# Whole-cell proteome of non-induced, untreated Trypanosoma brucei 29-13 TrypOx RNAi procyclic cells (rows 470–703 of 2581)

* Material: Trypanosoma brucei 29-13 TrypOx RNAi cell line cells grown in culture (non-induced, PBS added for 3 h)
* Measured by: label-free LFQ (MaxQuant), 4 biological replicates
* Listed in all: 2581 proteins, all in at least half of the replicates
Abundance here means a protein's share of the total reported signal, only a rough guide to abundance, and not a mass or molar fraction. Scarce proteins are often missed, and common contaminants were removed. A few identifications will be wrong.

rank	symbol	name	amount (ppm)	found in
470	Tb11.01.3960	EF-hand domain-containing protein	290	4/4
471	Tb11.01.3420	Eukaryotic translation initiation factor 3 subunit E	290	4/4
472	Tb08.29O9.340	Lysine--tRNA ligase	290	4/4
473	Tb10.61.2220	Uncharacterized protein	290	4/4
474	Tb08.10K10.780	Uncharacterized protein	280	4/4
475	Tb09.211.0775	c-Myc-binding protein	280	4/4
476	Tb10.70.6290	Ribonuclease L inhibitor, putative	280	4/4
477	Tb11.01.4370	Uncharacterized protein	280	4/4
478	Tb08.12O16.540	Splicing factor TSR1	280	4/4
479	Tb08.11J15.480	STOP axonemal protein	280	4/4
480	30M24.225	RNA-binding protein, putative	280	4/4
481	Tb11.02.0530	ribose-phosphate diphosphokinase	280	4/4
482	Tb04.1H19.1060	DoxX	280	4/4
483	Tb08.4A8.470	Clu domain-containing protein	280	4/4
484	Tb10.6k15.2290	Protein disulfide isomerase	280	4/4
485	Tb05.6E7.770	aspartate carbamoyltransferase	280	4/4
486	Tb10.61.3180	Calcium-dependent lipid binding protein, putative	280	4/4
487	Tb11.01.4810	MSP domain-containing protein	270	4/4
488	Tb11.02.4870	Proteasome subunit alpha type	270	4/4
489	Tb09.211.1380	Glycine cleavage system H protein	270	4/4
490	Tb09.211.3180	6-phosphogluconate dehydrogenase, decarboxylating	270	4/4
491	Tb10.100.0060	Centromere/microtubule binding protein cbf5, putative	270	4/4
492	25N24.85	Retrotransposon hot spot (RHS) protein, putative	270	4/4
493	Tb11.01.5690	RNA-binding protein, putative	270	4/4
494	Tb11.01.7880	Microtubule-associated protein	270	4/4
495	Tb03.3K10.210	non-specific serine/threonine protein kinase	260	4/4
496	Tb10.61.0180	peptidylprolyl isomerase	260	4/4
497	Tb11.01.8520	Glucosamine-6-phosphate isomerase	260	4/4
498	Tb07.43M14.350	Glycine cleavage system P protein	260	4/4
499	Tb06.4M18.560	DJ-1/PfpI domain-containing protein	260	4/4
500	Tb05.3C6.120	DUF306 domain-containing protein	260	4/4
501	Tb05.27M3.490	Superoxide dismutase	260	4/4
502	TB927.1.1670	ARM-like helical domain-containing protein	260	4/4
503	Tb06.26G9.840	RNA-binding protein	260	4/4
504	Tb07.26A24.860	PX domain-containing protein	260	4/4
505	Tb10.6k15.3460	Nucleoside-diphosphate kinase	260	4/4
506	Tb03.27C5.750	SAM domain-containing protein	260	4/4
507	Tb09.211.4240	Phosphoinositide-binding protein, putative	260	4/4
508	Tb03.3K10.370	Uncharacterized protein	260	4/4
509	Tb11.42.0004	Serine-threonine kinase receptor-associated protein	260	4/4
510	TB927.1.2750	Uncharacterized protein	250	4/4
511	Tb10.70.2570	Eukaryotic translation initiation factor 3 subunit L	250	4/4
512	Tb09.160.4300	Farnesyl pyrophosphate synthetase, putative	250	4/4
513	Tb10.70.4930	START domain-containing protein	250	4/4
514	Tb10.70.3010	Uncharacterized protein	250	4/4
515	Tb03.28C22.60	Uncharacterized protein	250	4/4
516	Tb11.01.8225	Uncharacterized protein	250	4/4
517	Tb10.70.0850	Proteasome subunit alpha type	250	4/4
518	Tb11.02.0270	Nucleoporin	250	4/4
519	Tb10.70.6350	Uncharacterized protein	250	4/4
520	3B10.180	Retrotransposon hot spot (RHS) protein, putative	250	4/4
521	Tb07.5F10.150	Nuclear migration protein nudC	250	4/4
522	Tb03.5L5.860	FACT complex subunit	250	4/4
523	Tb05.28F8.750	non-specific serine/threonine protein kinase	250	4/4
524	Tb04.2L9.850	NAD-dependent epimerase/dehydratase domain-containing protein	250	4/4
525	Tb11.47.0016	Stress-response A/B barrel domain-containing protein	250	4/4
526	Tb03.5L5.520	Hsc70-interacting protein (Hip), putative	250	4/4
527	Tb09.160.4380	Succinate dehydrogenase, putative	250	4/4
528	FAZ1	Flagellar attachment zone protein 1	240	4/4
529	Tb06.5F5.780	Aldehyde dehydrogenase	240	4/4
530	3B10.75	Retrotransposon hot spot (RHS) protein, putative	240	4/4
531	Tb03.30P12.280	JAB1/MPN/MOV34 metalloenzyme domain-containing protein	240	4/4
532	Tb06.4M18.910	p22 protein	240	4/4
533	Tb08.26N11.470	peptidylprolyl isomerase	240	4/4
534	Tb08.26A17.880	Inositol 1,4,5-trisphosphate receptor	240	4/4
535	Tb11.01.3805	Microtubule-associated protein	240	4/4
536	Tb07.21H15.370	C2HC/C3H-type domain-containing protein	230	3/4
537	Tb08.26A17.680	Ubiquitin-activating enzyme E1, putative	230	4/4
538	HslU1	ATP-dependent protease ATPase subunit HslU1	230	4/4
539	Tb10.61.1970	Uncharacterized protein	230	4/4
540	Tb09.160.4600	ABC transporter, putative	230	4/4
541	Tb08.26N11.280	Pitrilysin-like metalloprotease	230	4/4
542	Tb04.1H19.380	Aminotransferase class IV	230	4/4
543	Tb05.28F8.340	Ubiquitin-conjugating enzyme E2, putative	230	4/4
544	Tb11.02.1105	Nucleobase/nucleoside transporter 8.1	230	4/4
545	Tb11.02.5550	Cilia- and flagella-associated protein 52	230	4/4
546	Tb05.3C6.330	Mak10 subunit, NatC N(Alpha)-terminal acetyltransferase	230	4/4
547	TB927.1.1240	CTP synthase	230	4/4
548	Tb11.02.2960	Mitochondrial carrier protein, putative	230	4/4
549	Tb11.55.0024	acireductone dioxygenase (Fe(2+)-requiring)	230	4/4
550	Tb08.12O16.260	Peptidyl-prolyl cis-trans isomerase	230	4/4
551	Tb11.02.0815	Ubiquitin-conjugating enzyme, putative	220	4/4
552	25N14.185	Paraflagellar rod component	220	4/4
553	Tb03.5L5.570	Uncharacterized protein	220	4/4
554	Tb11.v4.0005	Ribonucleoside-diphosphate reductase small chain	220	4/4
555	Tb11.02.5770	Mitochondrial RNA binding protein	220	4/4
556	Tb09.211.0690	Uncharacterized protein	220	4/4
557	Tb05.28F8.500	dolichyl-diphosphooligosaccharide--protein glycotransferase	220	4/4
558	Tb11.01.5710	phenylalanine--tRNA ligase	220	4/4
559	Tb03.28C22.890	Flagellar radial spoke protein-like, putative	220	4/4
560	Tb09.160.1200	Mitotubule-associated protein Gb4, putative	220	4/4
561	Tb10.70.1200	Adenylate kinase, putative	220	4/4
562	Tb10.70.3280	Methylglutaconyl-CoA hydratase, mitochondrial, putative	220	4/4
563	Tb08.29O9.70	MaoC-like dehydratase, putative	220	4/4
564	3B10.235	Retrotransposon hot spot (RHS) protein, putative	220	4/4
565	Tb11.01.3860	Uncharacterized protein	220	4/4
566	Tb10.70.4590	Uncharacterized protein	220	4/4
567	GSK3	Glycogen synthase kinase 3	220	4/4
568	Tb07.33N13.260	Histone H2A	220	3/4
569	Tb10.70.3930	Protease regulatory ATPase subunit 4	220	4/4
570	Tb10.70.1030	Uncharacterized protein	220	4/4
571	Tb10.70.4060	60S acidic ribosomal protein P2, putative	210	4/4
572	Tb06.26G9.610	3-hydroxy-3-methylglutaryl coenzyme A reductase	210	4/4
573	Tb03.1J15.440	Cytochrome c oxidase VII, putative	210	4/4
574	Tb09.160.5060	Uncharacterized protein	210	4/4
575	Tb05.26K5.520	DNA polymerase	210	4/4
576	Tb07.8P12.860	Prefoldin subunit 3	210	4/4
577	Tb10.6k15.2220	Eukaryotic translation initiation factor 3 subunit 8, putative	210	4/4
578	Tb11.02.2060	Flagellar radial spoke component, putative	210	4/4
579	Tb07.43M14.360	Leucine-rich repeat protein (LRRP), putative	210	4/4
580	beta-coP	Coatomer subunit beta	210	4/4
581	Tb05.28F8.440	fumarate reductase (NADH)	210	4/4
582	Tb11.01.5350	Profilin	210	4/4
583	Tb09.160.5670	Uncharacterized protein	210	4/4
584	Tb11.01.5910	Dynein, putative	210	4/4
585	Tb08.10J17.710	Isocitrate dehydrogenase [NADP]	210	4/4
586	Tb11.01.5780	Uncharacterized protein	210	4/4
587	Tb09.160.4570	Arginine kinase	210	3/4
588	1F7.200	Adenylate kinase, putative	210	4/4
589	Tb03.30P12.300	Uncharacterized protein	210	4/4
590	Tb05.30H13.580	Lysine decarboxylase-like protein	210	4/4
591	Tb03.27C5.274	Uncharacterized protein	210	4/4
592	Tb11.01.0390	Dynein heavy chain, putative	200	4/4
593	Tb07.22O10.360	40S ribosomal protein S15, putative	200	4/4
594	Tb03.25B21.20	U-box domain-containing protein	200	4/4
595	28H13.250	RESC1/2 CYTH-like domain-containing protein	200	4/4
596	Tb11.02.0980	Uncharacterized protein	200	4/4
597	Tb10.70.7840	Choline dehydrogenase, putative	200	4/4
598	Tb06.5F5.40	Importin subunit alpha	200	4/4
599	Tb11.01.0870	Replication protein A subunit	200	4/4
600	Tb04.30O21.90	Nucleolar protein, putative	200	4/4
601	Tb05.27M3.210	Ribose-phosphate pyrophosphokinase, putative	200	4/4
602	Tb11.02.5720	Ribonucleoside-diphosphate reductase	200	4/4
603	Tb11.02.5660	Uncharacterized protein	200	4/4
604	Tb03.48K5.840	Uncharacterized protein	200	4/4
605	Tb07.28B13.660	Centrin, putative	200	4/4
606	Tb04.29M18.550	RNA-binding protein, putative	200	4/4
607	Tb07.22O10.570	Proteasome regulatory ATPase subunit 1	200	4/4
608	Tb10.70.5360	La protein	200	4/4
609	Tb927.5.4460	Major vault protein	200	4/4
610	Tb11.03.0530	Uncharacterized protein	200	4/4
611	Tb06.26G9.950	Eukaryotic translation initiation factor 3 subunit 7-like protein	190	4/4
612	Tb11.02.0070	Aminopeptidase, putative	190	4/4
613	Tb07.5F10.700	Immunodominant antigen, putative	190	4/4
614	Tb09.211.1220	Uncharacterized protein	190	4/4
615	Tb09.211.3680	Chaperone protein DNAJ, putative	190	4/4
616	Tb09.160.3630	Phosphodiesterase	190	4/4
617	30M24.290	GMP phosphodiesterase delta subunit domain-containing protein	190	4/4
618	Tb11.01.6680	Chaperonin Hsp60, mitochondrial, putative	190	4/4
619	Tb09.211.0865	Ribosomal protein L37	190	4/4
620	Tb06.26G9.1140	Aldehyde dehydrogenase, putative	190	4/4
621	Tb10.6k15.0970	ribose-phosphate diphosphokinase	190	4/4
622	Tb11.01.2430	Uncharacterized protein	190	4/4
623	Tb03.27F10.290	RRM domain-containing protein	190	4/4
624	Tb06.30P15.280	60S acidic ribosomal protein P2, putative	190	4/4
625	Tb10.70.2490	Proteasome subunit beta	190	4/4
626	Tb09.160.5560	Adenylosuccinate lyase	190	4/4
627	Tb10.6k15.3640	Alternative oxidase	190	4/4
628	Tb09.160.1100	Flagellar attachment zone protein 1 conserved domain-containing protein	190	4/4
629	Tb10.70.6650	Hypoxanthine phosphoribosyltransferase	190	4/4
630	Tb04.5E12.1170	ER membrane protein complex subunit 1	190	4/4
631	28H13.240	Eukaryotic translation initiation factor 5B	190	4/4
632	Tb10.61.2550	Glycylpeptide N-tetradecanoyltransferase	190	4/4
633	Tb09.160.1070	Methyltransferase type 11 domain-containing protein	190	4/4
634	Tb10.70.4720	Importin beta-1 subunit, putative	190	4/4
635	Tb10.70.5020	C2H2-type domain-containing protein	180	4/4
636	Tb10.61.0840	ABC transporter, putative	180	4/4
637	Tb11.01.7070	CSN8/PSMD8/EIF3K domain-containing protein	180	4/4
638	Tb07.22O10.340	N-acetyltransferase, putative	180	4/4
639	Tb06.4F7.210	Chaperonin HSP60, mitochondrial	180	4/4
640	10C8.185	Uncharacterized protein	180	4/4
641	Tb10.70.5380	Dihydrolipoamide acetyltransferase, putative	180	4/4
642	Tb10.61.1090	Histone H3 variant	180	4/4
643	Tb10.6k15.2020	Glucose transporter	180	4/4
644	HslV	ATP-dependent protease subunit HslV	180	4/4
645	Tb07.10C21.550	Bifunctional dihydrofolate reductase-thymidylate synthase	170	4/4
646	Tb11.01.8740	Serine/threonine-protein phosphatase	170	4/4
647	Tb11.01.6740	Uncharacterized protein	170	4/4
648	Tb08.29H22.320	Dynein assembly factor with WD repeat domains 1	170	4/4
649	Tb11.02.0870	Ran-binding protein 1, putative	170	4/4
650	Tb06.28P18.110	Chromatin target of PRMT1 protein C-terminal domain-containing protein	170	4/4
651	Tb10.6k15.3970	Developmentally regulated GTP-binding protein, putative	170	4/4
652	Tb08.5H5.770	LSM domain-containing protein	170	4/4
653	Tb11.02.4030	Eukaryotic release factor 3, putative	170	4/4
654	Tb08.30K1.820	Uncharacterized protein	170	4/4
655	Tb06.3A7.390	Cysteine peptidase	170	4/4
656	Tb10.6k15.1160	CAP/Srv2p	170	4/4
657	Tb10.61.1840	HTH cro/C1-type domain-containing protein	170	4/4
658	Tb10.70.3240	3-dehydrosphinganine reductase	170	4/4
659	Tb11.02.2640	Dynein intermediate chain, putative	170	4/4
660	Tb09.211.2540	Calmodulin-like protein, putative	170	4/4
661	TB927.1.420	Retrotransposon hot spot (RHS) protein, putative retrotransposon hot spot protein 5 (RHS5), putative	170	4/4
662	Tb04.5D20.570	Coatomer subunit alpha	170	4/4
663	Tb11.01.1370	Eukaryotic translation initiation factor 3 subunit I	170	4/4
664	Tb11.02.2970	Kinesin-like protein	170	4/4
665	Tb04.29M18.150	Signal recognition particle subunit SRP68	170	4/4
666	Tb07.21H15.300	Uncharacterized protein	170	4/4
667	LSM12	PBP1-interacting protein LSM12	170	4/4
668	Tb09.211.4470	ADP-ribosylation factor	170	4/4
669	Tb07.26A24.100	5'-3' exoribonuclease 2	170	4/4
670	Tb08.4A8.180	Cilia- and flagella-associated protein 45	170	4/4
671	Tb10.70.0790	Proteasome subunit beta	170	4/4
672	Tb03.3K10.400	Heat shock protein 20, putative	170	4/4
673	Tb03.48K5.800	Cyclic nucleotide-binding domain-containing protein	160	4/4
674	Tb10.70.3860	Arginine N-methyltransferase, putative	160	4/4
675	Tb07.30D13.370	Oxidoreductase, putative	160	4/4
676	Tb11.55.0006	Intraflagellar transport protein IFT88, putative	160	4/4
677	Tb11.02.0030	Cytoplasmic dynein 2 heavy chain 1	160	4/4
678	Tb10.6k15.0400	Uncharacterized protein	160	4/4
679	Tb10.389.1370	FCP1 homology domain-containing protein	160	4/4
680	EIF6	Eukaryotic translation initiation factor 6	160	4/4
681	Tb05.29K2.700	Stomatin-like protein, putative	160	4/4
682	Tb10.70.1320	N-acetyltransferase subunit Nat1, putative	160	4/4
683	Tb05.28F8.110	Peroxisome targeting signal 1 receptor	160	4/4
684	30M24.305	Putative rRNA methyltransferase	160	4/4
685	Tb08.11J15.1060	Eukaryotic translation initiation factor 1A, putative	160	4/4
686	Tb03.48K5.610	Nucleosome assembly protein	160	4/4
687	MKT1L	Post-transcriptional regulator MKT1L	160	4/4
688	Tb06.3A7.810	Proteasome subunit beta	160	4/4
689	3B10.210	Retrotransposon hot spot (RHS) protein, putative	160	4/4
690	Tb07.26A24.340	Proteasome subunit beta	160	4/4
691	Tb07.27E10.470	Damage-control phosphatase ARMT1-like metal-binding domain-containing protein	160	4/4
692	Tb09.v1.0420	Uncharacterized protein	160	4/4
693	Tb03.48O8.780	Uncharacterized protein	160	4/4
694	Tb07.28B13.90	Uncharacterized protein	160	4/4
695	Tb09.211.0540	fructose-bisphosphatase	160	4/4
696	Tb06.3A7.520	Proteasome regulatory ATPase subunit 3	160	4/4
697	Tb08.5H5.400	60S ribosomal protein L39, putative	160	4/4
698	Tb11.02.5250	Histone H2B	160	4/4
699	Tb09.211.1390	Uncharacterized protein	160	4/4
700	Tb03.5L5.360	Pentacotripeptide-repeat region of PRORP domain-containing protein	160	2/4
701	Tb06.4M18.1060	Succinate dehydrogenase subunit	160	4/4
702	Tb08.10K10.600	3'(2'),5'-bisphosphate nucleotidase	160	4/4
703	Tb11.01.0960	Proteasome regulatory non-ATP-ase subunit 2	160	4/4